# ftr83 (FinTRIM family, member 83) in Danio rerio

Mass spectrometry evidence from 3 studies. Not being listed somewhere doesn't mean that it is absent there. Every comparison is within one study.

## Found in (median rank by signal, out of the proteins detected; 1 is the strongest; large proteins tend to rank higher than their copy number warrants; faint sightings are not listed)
sperm  #1400 of 4700 (1 study)
eye  #1700 of 2700 (1 study)
larval trunk  #3300 of 5700 (1 study)